Danio rerio mtdha, Metadherin a

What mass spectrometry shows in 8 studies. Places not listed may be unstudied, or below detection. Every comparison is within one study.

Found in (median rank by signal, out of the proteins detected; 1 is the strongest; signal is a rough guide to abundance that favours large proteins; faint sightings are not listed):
larval trunk [no. 940 of 5700 (1 study)]
embryo [no. 950 of 3800 (3 studies, 820 to 950)]
liver [no. 1300 of 5200 (1 study)]
PAC2 cells [no. 1900 of 6400 (1 study)]
gastrointestinal tract [no. 1100 of 1700 (1 study)]
atrium [no. 2200 of 5300 (1 study)]
ventricle [no. 2200 of 5000 (1 study)]

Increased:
day 28 (late stationary phase) vs day 4 (early exponential phase) — zebrafish PAC2 embryonic cell line cultured cells — 2× (n=3)
day 18 (early stationary phase) vs day 7 (mid-exponential phase) — zebrafish PAC2 embryonic cell line cultured cells — 1.5× (n=3)